Solanum lycopersicum A0A3Q7H7Q7 – DNA-directed RNA polymerase

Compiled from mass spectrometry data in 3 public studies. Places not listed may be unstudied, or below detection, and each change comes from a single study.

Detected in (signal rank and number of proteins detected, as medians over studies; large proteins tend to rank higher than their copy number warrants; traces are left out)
  stamen	#450 of 2100 (1 study)
  leaf	#1300 of 2100 (1 study)

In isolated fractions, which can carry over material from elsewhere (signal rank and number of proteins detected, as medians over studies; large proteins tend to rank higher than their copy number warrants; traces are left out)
  phloem exudate	#550 of 1900 (1 study)